## dct-6 (Protein dct-6), Caenorhabditis elegans

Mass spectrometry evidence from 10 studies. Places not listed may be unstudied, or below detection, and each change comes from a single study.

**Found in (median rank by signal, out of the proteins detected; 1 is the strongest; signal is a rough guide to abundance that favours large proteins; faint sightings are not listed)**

whole organism: #2200 of 4800 (2 studies, 1400 to 3100)
young adult: #2800 of 5400 (1 study)
gravid adult: #2300 of 3400 (1 study)
L4 larva: #3300 of 6000 (1 study)
whole body: #3500 of 5300 (3 studies, 3300 to 3700)
whole animal: #3700 of 6000 (1 study)

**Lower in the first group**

whole adult C. elegans worms; day 5 vs day 1 of adulthood, wild type: 3.1x (n=4)

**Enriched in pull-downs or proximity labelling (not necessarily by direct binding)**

oligo(dT) pull-downs from young adult vhl-1(ok161) mutant Caenorhabditis elegans worms; UV-crosslinked vs non-crosslinked oligo(dT) capture, vhl-1(ok161) mutant: 12x (n=2)